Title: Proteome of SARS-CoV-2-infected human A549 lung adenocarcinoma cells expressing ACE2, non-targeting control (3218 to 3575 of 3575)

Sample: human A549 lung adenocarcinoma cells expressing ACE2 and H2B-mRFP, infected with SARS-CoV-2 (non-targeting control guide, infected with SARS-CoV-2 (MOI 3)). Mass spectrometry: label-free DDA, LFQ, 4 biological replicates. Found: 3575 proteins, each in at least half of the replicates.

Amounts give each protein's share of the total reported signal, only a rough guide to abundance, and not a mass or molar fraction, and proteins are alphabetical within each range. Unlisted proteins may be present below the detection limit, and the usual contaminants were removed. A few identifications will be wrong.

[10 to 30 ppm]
ABCG2 (Broad substrate specificity ATP-binding cassette transporter ABCG2) [Q9UNQ0]; ACP2 (Lysosomal acid phosphatase) [P11117]; ACTR10 (Actin-related protein 10) [Q9NZ32]; ADAM17 (Disintegrin and metalloproteinase domain-containing protein 17) [P78536]; AGO2 (Protein argonaute-2) [Q9UKV8]; AGPAT5 (1-acyl-sn-glycerol-3-phosphate acyltransferase epsilon) [Q9NUQ2]; AKAP8L (A-kinase anchor protein 8-like) [Q9ULX6]; ALDH6A1 (Methylmalonate-semialdehyde/malonate-semialdehyde dehydrogenase [acylating], mitochondrial) [Q02252]; ANKRD52 (Serine/threonine-protein phosphatase 6 regulatory ankyrin repeat subunit C) [Q8NB46]; ANO10 (Anoctamin-10) [Q9NW15]; ANTXR1 (Anthrax toxin receptor 1) [Q9H6X2]; APLP2 (Amyloid beta precursor like protein 2) [Q06481]; APTX (Aprataxin) [Q7Z2E3]; ARHGEF10 (Rho guanine nucleotide exchange factor 10) [O15013]; ARHGEF28 (Rho guanine nucleotide exchange factor 28) [Q8N1W1]; ARHGEF7 (Rho guanine nucleotide exchange factor 7) [Q14155]; ARID1A (AT-rich interactive domain-containing protein 1A) [O14497]; ARID2 (AT-rich interactive domain-containing protein 2) [Q68CP9]; ASCC3 (Activating signal cointegrator 1 complex subunit 3) [Q8N3C0]; ATE1 (Arginyl-tRNA--protein transferase 1) [O95260]; BCAM (Basal cell adhesion molecule) [P50895]; BICD2 (Protein bicaudal D homolog 2) [Q8TD16]; BOD1 (Biorientation of chromosomes in cell division protein 1) [Q96IK1]; C17orf75 (Protein Njmu-R1) [Q9HAS0]; CADM1 (Cell adhesion molecule 1) [Q9BY67]; CC2D1A (Coiled-coil and C2 domain-containing protein 1A) [Q6P1N0].
CCDC137 (Coiled-coil domain-containing protein 137) [Q6PK04]; CCN1 (CCN family member 1) [O00622]; CD2BP2 (CD2 antigen cytoplasmic tail-binding protein 2) [O95400]; CDC27 (Cell division cycle protein 27 homolog) [P30260]; CDK12 (Cyclin-dependent kinase 12) [Q9NYV4]; CFAP36 (Cilia- and flagella-associated protein 36) [Q96G28]; CHAF1A (Chromatin assembly factor 1 subunit A) [Q13111]; CHAF1B (Chromatin assembly factor 1 subunit B) [Q13112]; CHD1L (Chromodomain-helicase-DNA-binding protein 1-like) [Q86WJ1]; CHMP6 (Charged multivesicular body protein 6) [Q96FZ7]; CHUK (Inhibitor of nuclear factor kappa-B kinase subunit alpha) [O15111]; CIAO3 (Cytosolic iron-sulfur assembly component 3) [Q9H6Q4]; CLIP2 (CAP-Gly domain-containing linker protein 2) [Q9UDT6]; CNOT11 (CCR4-NOT transcription complex subunit 11) [Q9UKZ1]; COMMD10 (COMM domain-containing protein 10) [Q9Y6G5]; COQ5 (2-methoxy-6-polyprenyl-1,4-benzoquinol methylase, mitochondrial) [Q5HYK3]; COQ6 (Ubiquinone biosynthesis monooxygenase COQ6, mitochondrial) [Q9Y2Z9]; COQ7 (NADPH-dependent 3-demethoxyubiquinone 3-hydroxylase, mitochondrial) [Q99807]; COX11 (Cytochrome c oxidase assembly protein COX11, mitochondrial) [Q9Y6N1]; COX8A (Cytochrome c oxidase subunit 8A, mitochondrial) [P10176]; CRYZL1 (Quinone oxidoreductase-like protein 1) [O95825]; CTDP1 (RNA polymerase II subunit A C-terminal domain phosphatase) [Q9Y5B0]; CTU1 (Cytoplasmic tRNA 2-thiolation protein 1) [Q7Z7A3]; DCAF8 (DDB1- and CUL4-associated factor 8) [Q5TAQ9]; DCAKD (Dephospho-CoA kinase domain-containing protein) [Q8WVC6]; DDX28 (Probable ATP-dependent RNA helicase DDX28) [Q9NUL7].
DDX51 (ATP-dependent RNA helicase DDX51) [Q8N8A6]; DDX55 (ATP-dependent RNA helicase DDX55) [Q8NHQ9]; DHX38 (Pre-mRNA-splicing factor ATP-dependent RNA helicase PRP16) [Q92620]; DNAJC13 (DnaJ homolog subfamily C member 13) [O75165]; DTD2 (D-aminoacyl-tRNA deacylase 2) [Q96FN9]; DVL2 (Segment polarity protein dishevelled homolog DVL-2) [O14641]; EDC3 (Enhancer of mRNA-decapping protein 3) [Q96F86]; EHBP1L1 (EH domain-binding protein 1-like protein 1) [Q8N3D4]; EHMT1 (Histone-lysine N-methyltransferase EHMT1) [Q9H9B1]; EIF4G3 (Eukaryotic translation initiation factor 4 gamma 3) [O43432]; ELOA (Elongin-A) [Q14241]; ELP4 (Elongator complex protein 4) [A0A1W2PNY5]; ERAP1 (Endoplasmic reticulum aminopeptidase 1) [Q9NZ08]; ERI1 (3'-5' exoribonuclease 1) [Q8IV48]; EXOC1 (Exocyst complex component 1) [Q9NV70]; EXOC6 (Exocyst complex component 6) [Q8TAG9]; EXOC8 (Exocyst complex component 8) [Q8IYI6]; FAM114A2 (Protein FAM114A2) [Q9NRY5]; FBLN1 (Fibulin-1) [P23142]; FBXO22 (F-box only protein 22) [Q8NEZ5]; FDX1 (Adrenodoxin, mitochondrial) [P10109]; FHL1 (Four and a half LIM domains protein 1) [Q13642]; FNBP1L (Formin-binding protein 1-like) [Q5T0N5]; FNDC3B (Fibronectin type III domain-containing protein 3B) [Q53EP0]; GALNT10 (Polypeptide N-acetylgalactosaminyltransferase 10) [Q86SR1]; GCC2 (GRIP and coiled-coil domain-containing protein 2) [Q8IWJ2].
GLA (Alpha-galactosidase A) [P06280]; GNAI2 (Guanine nucleotide-binding protein G(i) subunit alpha-2) [P04899]; GOLGA1 (Golgin subfamily A member 1) [Q92805]; GSDME (Gasdermin-E) [O60443]; HARS2 (Histidine--tRNA ligase, mitochondrial) [P49590]; HEATR6 (HEAT repeat-containing protein 6) [Q6AI08]; HIGD2A (HIG1 domain family member 2A, mitochondrial) [Q9BW72]; HK1 (Hexokinase-1) [P19367]; HMGCL (Hydroxymethylglutaryl-CoA lyase, mitochondrial) [P35914]; HPF1 (Histone PARylation factor 1) [Q9NWY4]; IFI35 (Interferon-induced 35 kDa protein) [P80217]; IFT74 (Intraflagellar transport protein 74 homolog) [Q96LB3]; ISYNA1 (Inositol-3-phosphate synthase 1) [Q9NPH2]; ITGA5 (Integrin alpha-5) [P08648]; KANK2 (KN motif and ankyrin repeat domain-containing protein 2) [Q63ZY3]; KCNAB2/KCNAB1 (Voltage-gated potassium channel subunit beta-2) [Q13303]; KDM2A (Lysine-specific demethylase 2A) [Q9Y2K7]; KIF13B (Kinesin-like protein KIF13B) [Q9NQT8]; KIF14 (Kinesin-like protein KIF14) [Q15058]; KIF20A (Kinesin-like protein KIF20A) [O95235]; KIF3A (Kinesin-like protein KIF3A) [Q9Y496]; LMF2 (Lipase maturation factor 2) [Q9BU23]; LSG1 (Large subunit GTPase 1 homolog) [Q9H089]; LSR (Lipolysis-stimulated lipoprotein receptor) [Q86X29]; MAP2K4 (Dual specificity mitogen-activated protein kinase kinase 4) [P45985]; MARCHF5 (E3 ubiquitin-protein ligase MARCHF5) [Q9NX47].
MARK3 (MAP/microtubule affinity-regulating kinase 3) [P27448]; MAX (Protein max) [P61244]; MBP (Myelin basic protein) [P02686]; MELTF (Melanotransferrin) [P08582]; METTL14 (N(6)-adenosine-methyltransferase non-catalytic subunit METTL14) [Q9HCE5]; METTL15 (12S rRNA N(4)-cytidine methyltransferase METTL15) [A6NJ78]; METTL2B/METTL2A (tRNA N(3)-cytidine methyltransferase METTL2B) [Q6P1Q9]; MGRN1 (E3 ubiquitin-protein ligase MGRN1) [O60291]; MON2 (Protein MON2 homolog) [Q7Z3U7]; MORF4L2 (Mortality factor 4-like protein 2) [Q15014]; MRC2 (C-type mannose receptor 2) [Q9UBG0]; MRPS30 (Large ribosomal subunit protein mL65) [Q9NP92]; MRTFB (Myocardin-related transcription factor B) [Q9ULH7]; MSH3 (DNA mismatch repair protein Msh3) [P20585]; MT-ND1 (NADH-ubiquinone oxidoreductase chain 1) [P03886]; MTHFS (5-formyltetrahydrofolate cyclo-ligase) [P49914]; MTMR12 (Myotubularin-related protein 12) [Q9C0I1]; MYO19 (Unconventional myosin-XIX) [Q96H55]; NAA35 (N-alpha-acetyltransferase 35, NatC auxiliary subunit) [Q5VZE5]; NARS2 (Asparaginyl-tRNA synthetase) [Q96I59]; NAT1 (Arylamine N-acetyltransferase 1) [P18440]; NBN (Nibrin) [O60934]; NCBP3 (Nuclear cap-binding protein subunit 3) [Q53F19]; NDUFAF7 (Protein arginine methyltransferase NDUFAF7, mitochondrial) [Q7L592]; NELFCD (Negative elongation factor C/D) [Q8IXH7]; NFX1 (Transcriptional repressor NF-X1) [Q12986].
NGDN (Neuroguidin) [Q8NEJ9]; NOL10 (Nucleolar protein 10) [Q9BSC4]; NOP10 (H/ACA ribonucleoprotein complex subunit 3) [Q9NPE3]; NR0B1 (Nuclear receptor subfamily 0 group B member 1) [P51843]; NR2F2/NR2F1 (COUP transcription factor 2) [P24468]; NSMCE1 (Non-structural maintenance of chromosomes element 1 homolog) [Q8WV22]; NSUN5/NSUN5P2 (28S rRNA (cytosine-C(5))-methyltransferase) [Q96P11]; NUBPL (Iron-sulfur cluster transfer protein NUBPL) [Q8TB37]; OPTN (Optineurin) [Q96CV9]; ORC3 (Origin recognition complex subunit 3) [Q9UBD5]; OS9 (Protein OS-9) [Q13438]; OXSM (3-oxoacyl-[acyl-carrier-protein] synthase, mitochondrial) [Q9NWU1]; P3H1 (Prolyl 3-hydroxylase 1) [Q32P28]; PAIP2 (Polyadenylate-binding protein-interacting protein 2) [Q9BPZ3]; PCBD2 (Pterin-4-alpha-carbinolamine dehydratase 2) [Q9H0N5]; PCCA (Propionyl-CoA carboxylase alpha chain, mitochondrial) [P05165]; PEX14 (Peroxisomal membrane protein PEX14) [O75381]; PLCG1 (1-phosphatidylinositol 4,5-bisphosphate phosphodiesterase gamma-1) [P19174]; PLEKHG3 (Pleckstrin homology domain-containing family G member 3) [A1L390]; POLR3E (DNA-directed RNA polymerase III subunit RPC5) [Q9NVU0]; POM121/POM121C (Nuclear envelope pore membrane protein POM 121) [Q96HA1]; POP4 (Ribonuclease P protein subunit p29) [O95707]; PPCS (Phosphopantothenate--cysteine ligase) [Q9HAB8]; PPFIA1 (Liprin-alpha-1) [Q13136]; PPFIBP1 (Liprin-beta-1) [Q86W92]; PPIF (Peptidyl-prolyl cis-trans isomerase F, mitochondrial) [P30405].
PPM1F (Protein phosphatase 1F) [P49593]; PPP1R12C (Protein phosphatase 1 regulatory subunit 12C) [Q9BZL4]; PPP2R1B (Serine/threonine-protein phosphatase 2A 65 kDa regulatory subunit A beta isoform) [P30154]; PRAF2 (PRA1 family protein 2) [O60831]; PRIM2 (DNA primase large subunit) [P49643]; PRORP (Mitochondrial ribonuclease P catalytic subunit) [O15091]; PRPF18 (Pre-mRNA-splicing factor 18) [Q99633]; PRRC2A (Protein PRRC2A) [P48634]; PSME3IP1 (PSME3-interacting protein) [Q9GZU8]; PSME4 (Proteasome activator complex subunit 4) [Q14997]; PSMG2 (Proteasome assembly chaperone 2) [Q969U7]; PSMG4 (Proteasome assembly chaperone 4) [Q5JS54]; PTPN2 (Tyrosine-protein phosphatase non-receptor type 2) [P17706]; PTPRJ (Receptor-type tyrosine-protein phosphatase eta) [Q12913]; PTRH1 (Peptidyl-tRNA hydrolase) [Q86Y79]; PURB (Transcriptional regulator protein Pur-beta) [Q96QR8]; QRSL1 (Glutamyl-tRNA(Gln) amidotransferase subunit A, mitochondrial) [Q9H0R6]; RAB8B (Ras-related protein Rab-8B) [Q92930]; RALA (Ras-related protein Ral-A) [P11233]; RAPH1 (Ras-associated and pleckstrin homology domains-containing protein 1) [Q70E73]; RASSF2 (Ras association domain-containing protein 2) [P50749]; RBBP6 (E3 ubiquitin-protein ligase RBBP6) [Q7Z6E9]; RCCD1 (RCC1 domain-containing protein 1) [A6NED2]; RELCH (RAB11-binding protein RELCH) [Q9P260]; RHOB (Rho-related GTP-binding protein RhoB) [P62745]; RIOX2 (Ribosomal oxygenase 2) [Q8IUF8].
RIPK1 (Receptor-interacting serine/threonine-protein kinase 1) [Q13546]; RNF167 (E3 ubiquitin-protein ligase RNF167) [Q9H6Y7]; SAMD4B (Protein Smaug homolog 2) [Q5PRF9]; SARG (Specifically androgen-regulated gene protein) [Q9BW04]; SCAF1 (Splicing factor, arginine/serine-rich 19) [Q9H7N4]; SCARB1 (Scavenger receptor class B member 1) [Q8WTV0]; SCPEP1 (Retinoid-inducible serine carboxypeptidase) [Q9HB40]; SCYL1 (N-terminal kinase-like protein) [Q96KG9]; SERPINE1 (Plasminogen activator inhibitor 1) [P05121]; SIRPA (Tyrosine-protein phosphatase non-receptor type substrate 1) [P78324]; SIRT3 (NAD-dependent protein deacetylase sirtuin-3, mitochondrial) [Q9NTG7]; SKIC3 (Superkiller complex protein 3) [Q6PGP7]; SLC27A4 (Long-chain fatty acid transport protein 4) [Q6P1M0]; SLC4A7 (Sodium bicarbonate cotransporter 3) [Q9Y6M7]; SMARCB1 (SWI/SNF-related matrix-associated actin-dependent regulator of chromatin subfamily B member 1) [Q12824]; SMC5 (Structural maintenance of chromosomes protein 5) [Q8IY18]; SNUPN (Snurportin-1) [O95149]; SNX17 (Sorting nexin-17) [Q15036]; SNX4 (Sorting nexin-4) [O95219]; SREK1 (Splicing regulatory glutamine/lysine-rich protein 1) [Q8WXA9]; SRGAP1 (SLIT-ROBO Rho GTPase-activating protein 1) [Q7Z6B7]; SRPK2 (SRSF protein kinase 2) [P78362]; SRR (Serine racemase) [Q9GZT4]; STK26 (Serine/threonine-protein kinase 26) [Q9P289]; STK38 (Serine/threonine-protein kinase 38) [Q15208]; STXBP1 (Syntaxin-binding protein 1) [P61764].
SUZ12 (Polycomb protein SUZ12) [Q15022]; SVIL (Supervillin) [O95425]; TAB1 (TGF-beta-activated kinase 1 and MAP3K7-binding protein 1) [Q15750]; TAOK3 (Serine/threonine-protein kinase TAO3) [Q9H2K8]; TAP1 (Antigen peptide transporter 1) [Q03518]; TARS2 (Threonine--tRNA ligase, mitochondrial) [Q9BW92]; TASOR (Protein TASOR) [Q9UK61]; TBC1D4 (TBC1 domain family member 4) [O60343]; TCAF1 (TRPM8 channel-associated factor 1) [Q9Y4C2]; TCEAL1 (Transcription elongation factor A protein-like 1) [Q15170]; TFB1M (Dimethyladenosine transferase 1, mitochondrial) [Q8WVM0]; TIMM21 (Mitochondrial import inner membrane translocase subunit Tim21) [Q9BVV7]; TMED5 (Transmembrane emp24 domain-containing protein 5) [Q9Y3A6]; TMEM41A (Transmembrane protein 41A) [Q96HV5]; TOR3A (Torsin-3A) [Q9H497]; TPRKB (EKC/KEOPS complex subunit TPRKB) [Q9Y3C4]; TRIM32 (E3 ubiquitin-protein ligase TRIM32) [Q13049]; TRIM56 (E3 ubiquitin-protein ligase TRIM56) [Q9BRZ2]; TSKU (Tsukushi) [Q8WUA8]; TTC19 (Tetratricopeptide repeat protein 19, mitochondrial) [Q6DKK2]; UAP1L1 (UDP-N-acetylhexosamine pyrophosphorylase-like protein 1) [Q3KQV9]; UBE3C (Ubiquitin-protein ligase E3C) [Q15386]; UGT1A6 (UDP-glucuronosyltransferase 1A6) [P19224]; URB1 (Nucleolar pre-ribosomal-associated protein 1) [O60287]; URI1 (Unconventional prefoldin RPB5 interactor 1) [O94763]; USP22 (Ubiquitin carboxyl-terminal hydrolase 22) [Q9UPT9].
UTRN (Utrophin) [P46939]; VAC14 (Protein VAC14 homolog) [Q08AM6]; VCAN (Versican core protein) [P13611]; VCPIP1 (Deubiquitinating protein VCPIP1) [Q96JH7]; WASHC3 (WASH complex subunit 3) [Q9Y3C0]; WDR70 (WD repeat-containing protein 70) [Q9NW82]; WIPF2 (WAS/WASL-interacting protein family member 2) [Q8TF74]; XIAP (E3 ubiquitin-protein ligase XIAP) [P98170]; XPOT (Exportin-T) [O43592]; ZC3H13 (Zinc finger CCCH domain-containing protein 13) [Q5T200]; ZFYVE16 (Zinc finger FYVE domain-containing protein 16) [Q7Z3T8]; ZNF512 (Zinc finger protein 512) [Q96ME7]; ZNG1F/ZNG1C/ZNG1E/… (Zinc-regulated GTPase metalloprotein activator 1F) [Q4V339]; ZNHIT2 (Zinc finger HIT domain-containing protein 2) [Q9UHR6]; ZZEF1 (Zinc finger ZZ-type and EF-hand domain-containing protein 1) [O43149].

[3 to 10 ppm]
ABTB3 (Ankyrin repeat- and BTB/POZ domain-containing protein 3) [A6QL63]; ACSF3 (Malonate--CoA ligase ACSF3, mitochondrial) [Q4G176]; AFDN (Afadin) [P55196]; AKT1 (RAC-alpha serine/threonine-protein kinase) [P31749]; ANAPC5 (Anaphase-promoting complex subunit 5) [Q9UJX4]; ARHGAP5 (Rho GTPase-activating protein 5) [Q13017]; ARHGEF12 (Rho guanine nucleotide exchange factor 12) [Q9NZN5]; ASCC1 (Activating signal cointegrator 1 complex subunit 1) [A0A5F9ZH79]; ATAD2 (ATPase family AAA domain-containing protein 2) [Q6PL18]; AURKA (Aurora kinase A) [O14965]; BCL10 (B-cell lymphoma/leukemia 10) [O95999]; BOLA1 (BolA-like protein 1) [Q9Y3E2]; C19orf25 (UPF0449 protein C19orf25) [Q9UFG5]; CAMSAP2 (Calmodulin-regulated spectrin-associated protein 2) [Q08AD1]; CARNMT1 (Carnosine N-methyltransferase) [Q8N4J0]; CASC3 (Protein CASC3) [O15234]; CDC16 (Cell division cycle protein 16 homolog) [Q13042]; COMMD5 (COMM domain-containing protein 5) [Q9GZQ3].
COMMD7 (COMM domain-containing protein 7) [Q86VX2]; CPNE2 (Copine-2) [Q96FN4]; DCAF1 (DDB1- and CUL4-associated factor 1) [Q9Y4B6]; DCDC2 (Doublecortin domain-containing protein 2) [Q9UHG0]; DCUN1D5 (DCN1-like protein 5) [Q9BTE7]; DHX16 (Pre-mRNA-splicing factor ATP-dependent RNA helicase DHX16) [O60231]; DNMBP (Dynamin-binding protein) [Q6XZF7]; ELMOD2 (ELMO domain-containing protein 2) [Q8IZ81]; EMSY (BRCA2-interacting transcriptional repressor EMSY) [Q7Z589]; ENDOG (Endonuclease G, mitochondrial) [Q14249]; ENOSF1 (Mitochondrial enolase superfamily member 1) [Q7L5Y1]; ERCC1 (DNA excision repair protein ERCC-1) [P07992]; FA2H (Fatty acid 2-hydroxylase) [Q7L5A8]; FHOD1 (FH1/FH2 domain-containing protein 1) [Q9Y613]; FN1 (Fibronectin) [P02751]; GATAD2A (Transcriptional repressor p66-alpha) [Q86YP4]; GCA (Grancalcin) [P28676]; GDPGP1 (GDP-D-glucose phosphorylase 1) [Q6ZNW5].
GID8 (Glucose-induced degradation protein 8 homolog) [Q9NWU2]; GPAA1 (GPI-anchor transamidase component GPAA1) [O43292]; HAUS6 (HAUS augmin-like complex subunit 6) [Q7Z4H7]; HECTD3 (E3 ubiquitin-protein ligase HECTD3) [Q5T447]; HIP1R (Huntingtin-interacting protein 1-related protein) [O75146]; HTRA1 (Serine protease HTRA1) [Q92743]; INTS3 (Integrator complex subunit 3) [Q68E01]; KCTD9 (BTB/POZ domain-containing protein KCTD9) [Q7L273]; KIF3B (Kinesin-like protein KIF3B) [O15066]; LDAH (Lipid droplet-associated hydrolase) [Q9H6V9]; LIMA1 (LIM domain and actin-binding protein 1) [Q9UHB6]; LNPEP (Leucyl-cystinyl aminopeptidase) [Q9UIQ6]; LPCAT1 (Lysophosphatidylcholine acyltransferase 1) [Q8NF37]; MRI1 (Methylthioribose-1-phosphate isomerase) [Q9BV20]; MTG1 (Mitochondrial ribosome-associated GTPase 1) [Q9BT17]; MUL1 (Mitochondrial ubiquitin ligase activator of NFKB 1) [Q969V5]; MYD88 (Myeloid differentiation primary response protein MyD88) [Q99836]; NDUFB8 (NADH dehydrogenase [ubiquinone] 1 beta subcomplex subunit 8, mitochondrial) [O95169].
NELFE (Negative elongation factor E) [P18615]; NEO1 (Neogenin) [Q92859]; NF1 (Neurofibromin) [P21359]; NFAT5 (Nuclear factor of activated T-cells 5) [O94916]; NISCH (Nischarin) [Q9Y2I1]; NOP14 (Nucleolar protein 14) [P78316]; NUSAP1 (Nucleolar and spindle-associated protein 1) [Q9BXS6]; NVL (Nuclear valosin-containing protein-like) [O15381]; ODF2 (Outer dense fiber protein 2) [Q5BJF6]; P3H3 (Prolyl 3-hydroxylase 3) [Q8IVL6]; PAPPA (Pappalysin-1) [Q13219]; PCF11 (Pre-mRNA cleavage complex 2 protein Pcf11) [O94913]; PDE3A (cGMP-inhibited 3',5'-cyclic phosphodiesterase 3A) [Q14432]; PEX1 (Peroxisomal ATPase PEX1) [O43933]; PIK3C2A (Phosphatidylinositol 4-phosphate 3-kinase C2 domain-containing subunit alpha) [O00443]; PJA2 (E3 ubiquitin-protein ligase Praja-2) [O43164]; PMS2 (Mismatch repair endonuclease PMS2) [P54278]; POGLUT1 (Protein O-glucosyltransferase 1) [Q8NBL1].
PPDPF (Pancreatic progenitor cell differentiation and proliferation factor) [Q9H3Y8]; PPP6C (Serine/threonine-protein phosphatase 6 catalytic subunit) [O00743]; RAB11FIP1 (Rab11 family-interacting protein 1) [Q6WKZ4]; RAB31 (Ras-related protein Rab-31) [Q13636]; RHOT1 (Mitochondrial Rho GTPase 1) [Q8IXI2]; RIOK2 (Serine/threonine-protein kinase RIO2) [Q9BVS4]; RNF14 (E3 ubiquitin-protein ligase RNF14) [Q9UBS8]; RNF214 (RING finger protein 214) [Q8ND24]; RNF25 (E3 ubiquitin-protein ligase RNF25) [Q96BH1]; SCLY (Selenocysteine lyase) [Q96I15]; SCYL2 (SCY1-like protein 2) [Q6P3W7]; SNX15 (Sorting nexin-15) [Q9NRS6]; SPAST (Spastin) [Q9UBP0]; SPTLC2 (Serine palmitoyltransferase 2) [O15270]; TBC1D9B (TBC1 domain family member 9B) [Q66K14]; TCP11L1 (T-complex protein 11-like protein 1) [Q9NUJ3]; TJP3 (Tight junction protein ZO-3) [O95049]; TNFRSF10B (Tumor necrosis factor receptor superfamily member 10B) [O14763].
TNS4 (Tensin-4) [Q8IZW8]; TRIM24 (Transcription intermediary factor 1-alpha) [O15164]; TRIM33 (E3 ubiquitin-protein ligase TRIM33) [Q9UPN9]; TTC27 (Tetratricopeptide repeat protein 27) [Q6P3X3]; UBE4A (Ubiquitin conjugation factor E4 A) [Q14139]; UIMC1 (BRCA1-A complex subunit RAP80) [Q96RL1]; USP24 (Ubiquitin carboxyl-terminal hydrolase 24) [Q9UPU5]; UTP11 (Probable U3 small nucleolar RNA-associated protein 11) [Q9Y3A2]; VAMP7 (Vesicle-associated membrane protein 7) [P51809]; VLDLR (Very low-density lipoprotein receptor) [P98155]; VPS26B (Vacuolar protein sorting-associated protein 26B) [Q4G0F5]; WASF1 (Actin-binding protein WASF1) [Q92558]; ZDHHC5 (Palmitoyltransferase ZDHHC5) [Q9C0B5]; ZNF574 (Zinc finger protein 574) [Q6ZN55]; ZNF609 (Zinc finger protein 609) [O15014]; ZNF668 (Zinc finger protein 668) [Q96K58].

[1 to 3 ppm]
GLE1 (mRNA export factor GLE1) [Q53GS7]; ZNF316 (Zinc finger protein 316) [A6NFI3]; ZNF629 (Zinc finger protein 629) [Q9UEG4].